**MSMEG_6046 Cation ABC transporter, ATP-binding protein, putative in Mycolicibacterium smegmatis**

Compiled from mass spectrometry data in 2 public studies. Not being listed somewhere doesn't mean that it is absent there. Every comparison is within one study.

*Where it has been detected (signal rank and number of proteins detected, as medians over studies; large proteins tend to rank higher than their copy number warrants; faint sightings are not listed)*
- cultured cells  no. 1200 of 2500 (2 studies, 880 to 1500)

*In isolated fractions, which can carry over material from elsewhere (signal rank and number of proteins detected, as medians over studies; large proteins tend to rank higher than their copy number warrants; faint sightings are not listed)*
- cultured cells, ribosomes  no. 360 of 3100 (1 study)

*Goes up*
- zinc-limited vs zinc-replete medium, in Mycolicibacterium smegmatis mc2155 wild-type cultures: quantified only in WT zinc-limited (n=3)